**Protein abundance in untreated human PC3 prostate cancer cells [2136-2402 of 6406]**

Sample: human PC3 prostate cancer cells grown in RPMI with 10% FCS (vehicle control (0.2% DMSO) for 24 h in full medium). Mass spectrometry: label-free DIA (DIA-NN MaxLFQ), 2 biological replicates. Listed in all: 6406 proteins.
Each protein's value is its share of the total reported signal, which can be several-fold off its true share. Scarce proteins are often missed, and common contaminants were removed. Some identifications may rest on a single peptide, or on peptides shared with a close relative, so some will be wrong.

SAMM50 (Sorting and assembly machinery component 50 homolog): 52 ppm; MRPS17 (Small ribosomal subunit protein uS17m): 52 ppm; ELOVL1 (Very long chain fatty acid elongase 1): 52 ppm; CKM (Creatine kinase M-type): 52 ppm; LSM14A (Protein LSM14 homolog A): 52 ppm; PITPNA (Phosphatidylinositol transfer protein alpha isoform): 52 ppm; NUSAP1 (Nucleolar and spindle-associated protein 1): 52 ppm; NRDC (Nardilysin): 52 ppm; PNKP (Bifunctional polynucleotide phosphatase/kinase): 52 ppm; NIP7 (60S ribosome subunit biogenesis protein NIP7 homolog): 52 ppm.
NUP88 (Nuclear pore complex protein Nup88): 52 ppm; PDS5A (Sister chromatid cohesion protein PDS5 homolog A): 52 ppm; SKIC3 (Superkiller complex protein 3): 52 ppm; ERGIC2 (Endoplasmic reticulum-Golgi intermediate compartment protein 2): 52 ppm; MRPL17 (Large ribosomal subunit protein bL17m): 52 ppm; RP2 (Protein XRP2): 52 ppm; IMP3 (U3 small nucleolar ribonucleoprotein protein IMP3): 52 ppm; TBC1D15 (TBC1 domain family member 15): 52 ppm; TBC1D23 (TBC1 domain family member 23): 52 ppm; WASH6P (WAS protein family homolog 6): 52 ppm.
NELFE (Negative elongation factor E): 52 ppm; MRPL1 (Large ribosomal subunit protein uL1m): 51 ppm; POGLUT3 (Protein O-glucosyltransferase 3): 51 ppm; NIFK (MKI67 FHA domain-interacting nucleolar phosphoprotein): 51 ppm; PLEKHF2 (Pleckstrin homology domain-containing family F member 2): 51 ppm; CDK5 (Cyclin-dependent kinase 5): 51 ppm; COL13A1 (Collagen alpha-1(XIII) chain): 51 ppm; CHLSN (Protein cholesin): 51 ppm; HMGCS1 (Hydroxymethylglutaryl-CoA synthase, cytoplasmic): 51 ppm; SUGP1 (SURP and G-patch domain-containing protein 1): 51 ppm.
UNC45A (Protein unc-45 homolog A): 51 ppm; MSTO1 (Protein misato homolog 1): 51 ppm; HS1BP3 (HCLS1-binding protein 3): 51 ppm; MAP1B (Microtubule-associated protein 1B): 51 ppm; ELAC2 (Zinc phosphodiesterase ELAC protein 2): 51 ppm; GDAP1 (Ganglioside-induced differentiation-associated protein 1): 51 ppm; CEP170 (Centrosomal protein of 170 kDa): 51 ppm; VAMP7 (Vesicle-associated membrane protein 7): 51 ppm; UBR4 (E3 ubiquitin-protein ligase UBR4): 51 ppm; TMEM70 (Transmembrane protein 70, mitochondrial): 51 ppm.
VMP1 (Vacuole membrane protein 1): 51 ppm; MRPS2 (Small ribosomal subunit protein uS2m): 51 ppm; UBE3C (Ubiquitin-protein ligase E3C): 51 ppm; PFKFB2 (6-phosphofructo-2-kinase/fructose-2,6-bisphosphatase 2): 51 ppm; PDLIM4 (PDZ and LIM domain protein 4): 51 ppm; PAPSS2 (Bifunctional 3'-phosphoadenosine 5'-phosphosulfate synthase 2): 51 ppm; PUM2 (Pumilio homolog 2): 51 ppm; COL4A2 (Collagen alpha-2(IV) chain): 51 ppm; LSM2 (U6 snRNA-associated Sm-like protein LSm2): 51 ppm; CHMP3 (Charged multivesicular body protein 3): 51 ppm.
MPRIP (Myosin phosphatase Rho-interacting protein): 51 ppm; HK2 (Hexokinase-2): 50 ppm; NDC80 (Kinetochore protein NDC80 homolog): 50 ppm; RABIF (Guanine nucleotide exchange factor MSS4): 50 ppm; UHRF1 (E3 ubiquitin-protein ligase UHRF1): 50 ppm; EPB41L3 (Band 4.1-like protein 3): 50 ppm; CFAP20 (Cilia- and flagella-associated protein 20): 50 ppm; CLU (Clusterin): 50 ppm; ETV4 (ETS translocation variant 4): 50 ppm; SPC24 (Kinetochore protein Spc24): 50 ppm.
MECP2 (Methyl-CpG-binding protein 2): 50 ppm; MED20 (Mediator of RNA polymerase II transcription subunit 20): 50 ppm; PPP2R1B (Serine/threonine-protein phosphatase 2A 65 kDa regulatory subunit A beta isoform): 50 ppm; PEF1 (Peflin): 50 ppm; EIF2B3 (Translation initiation factor eIF2B subunit gamma): 50 ppm; OGT (UDP-N-acetylglucosamine--peptide N-acetylglucosaminyltransferase 110 kDa subunit): 50 ppm; OAS3 (2'-5'-oligoadenylate synthase 3): 50 ppm; RBFOX2 (RNA binding protein fox-1 homolog 2): 50 ppm; MAGEA4 (Melanoma-associated antigen 4): 50 ppm; GRHPR (Glyoxylate reductase/hydroxypyruvate reductase): 50 ppm.
NTMT1 (N-terminal Xaa-Pro-Lys N-methyltransferase 1): 50 ppm; CNP (2',3'-cyclic-nucleotide 3'-phosphodiesterase): 50 ppm; RFC3 (Replication factor C subunit 3): 50 ppm; FAM177A1 (Protein FAM177A1): 50 ppm; MRPL57 (Large ribosomal subunit protein mL63): 50 ppm, detected in 1 of 2; NDUFS2 (NADH dehydrogenase [ubiquinone] iron-sulfur protein 2, mitochondrial): 50 ppm; CALD1 (Caldesmon): 49 ppm; FKBP8 (Peptidyl-prolyl cis-trans isomerase FKBP8): 49 ppm; THOC3 (THO complex subunit 3): 49 ppm; WFS1 (Wolframin): 49 ppm.
UBE2C (Ubiquitin-conjugating enzyme E2 C): 49 ppm; STUB1 (E3 ubiquitin-protein ligase CHIP): 49 ppm; MLF2 (Myeloid leukemia factor 2): 49 ppm; CDK4 (Cyclin-dependent kinase 4): 49 ppm; ALDH1B1 (Aldehyde dehydrogenase X, mitochondrial): 49 ppm; PUM3 (Pumilio homolog 3): 49 ppm; STT3A (Dolichyl-diphosphooligosaccharide--protein glycosyltransferase subunit STT3A): 49 ppm; ECHDC1 (Ethylmalonyl-CoA decarboxylase): 49 ppm; RELA (Transcription factor p65): 49 ppm; CSTF1 (Cleavage stimulation factor subunit 1): 49 ppm.
FDX1 (Adrenodoxin, mitochondrial): 49 ppm; BANF1 (Barrier-to-autointegration factor): 49 ppm; LAMB1 (Laminin subunit beta-1): 49 ppm; TIMMDC1 (Complex I assembly factor TIMMDC1, mitochondrial): 49 ppm; UBE3A (Ubiquitin-protein ligase E3A): 49 ppm; SUPV3L1 (ATP-dependent RNA helicase SUPV3L1, mitochondrial): 49 ppm; CHCHD4 (Mitochondrial intermembrane space import and assembly protein 40): 49 ppm; TMA7 (Translation machinery-associated protein 7): 49 ppm; EXOC4 (Exocyst complex component 4): 49 ppm; PCNT (Pericentrin): 49 ppm.
ZCCHC8 (Zinc finger CCHC domain-containing protein 8): 49 ppm; SNX27 (Sorting nexin-27): 49 ppm; MECR (Enoyl-[acyl-carrier-protein] reductase, mitochondrial): 49 ppm; STRN3 (Striatin-3): 49 ppm; DIS3 (Exosome complex exonuclease RRP44): 49 ppm; SCO2 (Protein SCO2 homolog, mitochondrial): 49 ppm; MBD3 (Methyl-CpG-binding domain protein 3): 49 ppm; UBE2D1 (Ubiquitin-conjugating enzyme E2 D1): 48 ppm; SGSH (N-sulphoglucosamine sulphohydrolase): 48 ppm; TJP1 (Tight junction protein 1): 48 ppm.
HMBS (Porphobilinogen deaminase): 48 ppm; SERPINB8 (Serpin B8): 48 ppm; MINPP1 (Multiple inositol polyphosphate phosphatase 1): 48 ppm; KPNA3 (Importin subunit alpha-4): 48 ppm; CDH11 (Cadherin-11): 48 ppm; BCL9L (B-cell CLL/lymphoma 9-like protein): 48 ppm; TMEM97 (Sigma intracellular receptor 2): 48 ppm; RNASEH2A (Ribonuclease H2 subunit A): 48 ppm; CBFB (Core-binding factor subunit beta): 48 ppm; MVB12A (Multivesicular body subunit 12A): 48 ppm.
RBBP5 (Retinoblastoma-binding protein 5): 48 ppm; HSPA14 (Heat shock 70 kDa protein 14): 48 ppm; PRIMPOL (DNA-directed primase/polymerase protein): 48 ppm; CD47 (Leukocyte surface antigen CD47): 48 ppm; PLAA (Phospholipase A-2-activating protein): 48 ppm; PRCC (Proline-rich protein PRCC): 48 ppm; ZMAT2 (Zinc finger matrin-type protein 2): 48 ppm; RPL3L (Ribosomal protein uL3-like): 48 ppm, detected in 1 of 2; ATP13A1 (Endoplasmic reticulum transmembrane helix translocase): 48 ppm; TMUB1 (Transmembrane and ubiquitin-like domain-containing protein 1): 48 ppm.
USP8 (Ubiquitin carboxyl-terminal hydrolase 8): 48 ppm; IFT27 (Intraflagellar transport protein 27 homolog): 48 ppm; HMGCL (Hydroxymethylglutaryl-CoA lyase, mitochondrial): 48 ppm; CNOT1 (CCR4-NOT transcription complex subunit 1): 48 ppm; DHPS (Deoxyhypusine synthase): 48 ppm; PALS1 (Protein PALS1): 48 ppm; PCLAF (PCNA-associated factor): 48 ppm; RPP14 (Ribonuclease P protein subunit p14): 48 ppm; PLAU (Urokinase-type plasminogen activator): 48 ppm; ARHGEF18 (Rho guanine nucleotide exchange factor 18): 48 ppm.
DDX24 (ATP-dependent RNA helicase DDX24): 47 ppm; MEPCE (7SK snRNA methylphosphate capping enzyme): 47 ppm; NFYB (Nuclear transcription factor Y subunit beta): 47 ppm; CAPS (Calcyphosin): 47 ppm; GOLGA7 (Golgin subfamily A member 7): 47 ppm; LXN (Latexin): 47 ppm; CCDC51 (Mitochondrial potassium channel): 47 ppm; EPB41L2 (Band 4.1-like protein 2): 47 ppm; AP2A2 (AP-2 complex subunit alpha-2): 47 ppm; CNOT2 (CCR4-NOT transcription complex subunit 2): 47 ppm.
CD276 (CD276 antigen): 47 ppm; CRK (Adapter molecule crk): 47 ppm; ARFIP1 (Arfaptin-1): 47 ppm; AP1G1 (AP-1 complex subunit gamma-1): 47 ppm; PHC2 (Polyhomeotic-like protein 2): 47 ppm; SLBP (Histone RNA hairpin-binding protein): 47 ppm; ZFYVE1 (Zinc finger FYVE domain-containing protein 1): 47 ppm; EFNB1 (Ephrin-B1): 47 ppm; PREP (Prolyl endopeptidase): 47 ppm; PPFIBP1 (Liprin-beta-1): 47 ppm.
VMA12 (Vacuolar ATPase assembly protein VMA12): 47 ppm; RNF126 (E3 ubiquitin-protein ligase RNF126): 47 ppm; OCRL (Inositol polyphosphate 5-phosphatase OCRL): 47 ppm; PHF6 (PHD finger protein 6): 47 ppm; MRPS9 (Small ribosomal subunit protein uS9m): 47 ppm; PTBP3 (Polypyrimidine tract-binding protein 3): 47 ppm; CMTR1 (Cap-specific mRNA (nucleoside-2'-O-)-methyltransferase 1): 47 ppm; MTCH1 (Mitochondrial carrier homolog 1): 47 ppm; ELP5 (Elongator complex protein 5): 46 ppm; CLPX (ATP-dependent clpX-like chaperone, mitochondrial): 46 ppm.
ARID1A (AT-rich interactive domain-containing protein 1A): 46 ppm; PHAX (Phosphorylated adapter RNA export protein): 46 ppm; NDUFA6 (NADH dehydrogenase [ubiquinone] 1 alpha subcomplex subunit 6): 46 ppm; CDKN2C (Cyclin-dependent kinase 4 inhibitor C): 46 ppm; GSK3B (Glycogen synthase kinase-3 beta): 46 ppm; KIAA0586 (Protein TALPID3): 46 ppm; AAK1 (AP2-associated protein kinase 1): 46 ppm; EML4 (Echinoderm microtubule-associated protein-like 4): 46 ppm; PPIP5K2 (Inositol hexakisphosphate and diphosphoinositol-pentakisphosphate kinase 2): 46 ppm; SEC23IP (SEC23-interacting protein): 46 ppm.
PTBP2 (Polypyrimidine tract-binding protein 2): 46 ppm; MRPL10 (Large ribosomal subunit protein uL10m): 46 ppm; AACS (Acetoacetyl-CoA synthetase): 46 ppm; USP9X (Ubiquitin carboxyl-terminal hydrolase 9X): 46 ppm; CD99 (CD99 antigen): 46 ppm; CAB39L (Calcium-binding protein 39-like): 46 ppm; COASY (Bifunctional coenzyme A synthase): 46 ppm; EMC3 (ER membrane protein complex subunit 3): 46 ppm; C4A (Complement C4-A): 46 ppm; MRPS25 (Small ribosomal subunit protein mS25): 46 ppm.
GCDH (Glutaryl-CoA dehydrogenase, mitochondrial): 46 ppm; NOA1 (Nitric oxide-associated protein 1): 46 ppm; COX16 (Cytochrome c oxidase assembly protein COX16 homolog, mitochondrial): 46 ppm; TSFM (Elongation factor Ts, mitochondrial): 46 ppm; BRCA1 (Breast cancer type 1 susceptibility protein): 46 ppm; CCNB1 (G2/mitotic-specific cyclin-B1): 46 ppm; SEPHS1 (Selenide, water dikinase 1): 46 ppm; KIFBP (KIF-binding protein): 46 ppm; CD2AP (CD2-associated protein): 46 ppm; RAB32 (Ras-related protein Rab-32): 46 ppm.
GIT2 (ARF GTPase-activating protein GIT2): 46 ppm; GLUL (Glutamine synthetase): 46 ppm; TSC22D4 (TSC22 domain family protein 4): 46 ppm; HOMER3 (Homer protein homolog 3): 46 ppm; NDUFAB1 (Acyl carrier protein, mitochondrial): 45 ppm; ACP6 (Lysophosphatidic acid phosphatase type 6): 45 ppm; ANTXR2 (Anthrax toxin receptor 2): 45 ppm; PPP1R8 (Nuclear inhibitor of protein phosphatase 1): 45 ppm; MICOS13 (MICOS complex subunit MIC13): 45 ppm; HPCAL1 (Hippocalcin-like protein 1): 45 ppm.
XPO5 (Exportin-5): 45 ppm; DNAAF5 (Dynein axonemal assembly factor 5): 45 ppm; NSMCE2 (E3 SUMO-protein ligase NSE2): 45 ppm; POGLUT1 (Protein O-glucosyltransferase 1): 45 ppm; CTBP1 (C-terminal-binding protein 1): 45 ppm; NUP133 (Nuclear pore complex protein Nup133): 45 ppm; STIM1 (Stromal interaction molecule 1): 45 ppm; TBRG4 (FAST kinase domain-containing protein 4): 45 ppm; CCND1 (G1/S-specific cyclin-D1): 45 ppm; NUP205 (Nuclear pore complex protein Nup205): 45 ppm.
MPDU1 (Mannose-P-dolichol utilization defect 1 protein): 45 ppm; CHP1 (Calcineurin B homologous protein 1): 45 ppm; PXDN (Peroxidasin homolog): 45 ppm; LEMD3 (Inner nuclear membrane protein Man1): 45 ppm; MET (Hepatocyte growth factor receptor): 45 ppm; SLC1A5 (Neutral amino acid transporter B(0)): 45 ppm; UBQLN4 (Ubiquilin-4): 45 ppm; WDR18 (WD repeat-containing protein 18): 45 ppm; ATG7 (Ubiquitin-like modifier-activating enzyme ATG7): 45 ppm; EIF4A2 (Eukaryotic initiation factor 4A-II): 45 ppm.
PFDN1 (Prefoldin subunit 1): 45 ppm; NEDD1 (Protein NEDD1): 45 ppm; SMC1A (Structural maintenance of chromosomes protein 1A): 45 ppm; PAPSS1 (Bifunctional 3'-phosphoadenosine 5'-phosphosulfate synthase 1): 44 ppm; GLIPR2 (Golgi-associated plant pathogenesis-related protein 1): 44 ppm; PRKAG1 (5'-AMP-activated protein kinase subunit gamma-1): 44 ppm; DIMT1 (Dimethyladenosine transferase): 44 ppm; ARL2 (ADP-ribosylation factor-like protein 2): 44 ppm; PDCD11 (Protein RRP5 homolog): 44 ppm; ACY1 (Aminoacylase-1): 44 ppm.
ERCC6L (DNA excision repair protein ERCC-6-like): 44 ppm; UTP14A (U3 small nucleolar RNA-associated protein 14 homolog A): 44 ppm; PDCD5 (Programmed cell death protein 5): 44 ppm; GINS4 (DNA replication complex GINS protein SLD5): 44 ppm; SAP130 (Histone deacetylase complex subunit SAP130): 44 ppm; CERS2 (Ceramide synthase 2): 44 ppm; ATOX1 (Copper transport protein ATOX1): 44 ppm; AKAP1 (A-kinase anchor protein 1, mitochondrial): 44 ppm; NDUFS4 (NADH dehydrogenase [ubiquinone] iron-sulfur protein 4, mitochondrial): 44 ppm; LARS2 (Leucine--tRNA ligase, mitochondrial): 44 ppm.
PUDP (Pseudouridine-5'-phosphatase): 44 ppm; ATL2 (Atlastin-2): 44 ppm; SEPTIN6 (Septin-6): 44 ppm; DDX56 (Probable ATP-dependent RNA helicase DDX56): 44 ppm; CDCA8 (Borealin): 44 ppm; EPS15 (Epidermal growth factor receptor substrate 15): 44 ppm; FNTB (Protein farnesyltransferase subunit beta): 44 ppm; NUMA1 (Nuclear mitotic apparatus protein 1): 44 ppm; AKAP8 (A-kinase anchor protein 8): 44 ppm; NDUFB5 (NADH dehydrogenase [ubiquinone] 1 beta subcomplex subunit 5, mitochondrial): 44 ppm.
RCOR1 (REST corepressor 1): 44 ppm; DAPK3 (Death-associated protein kinase 3): 44 ppm; MRPL3 (Large ribosomal subunit protein uL3m): 43 ppm; PRKCA (Protein kinase C alpha type): 43 ppm; MRPS5 (Small ribosomal subunit protein uS5m): 43 ppm; BNIP1 (Vesicle transport protein SEC20): 43 ppm; KAT2A (Histone acetyltransferase KAT2A): 43 ppm.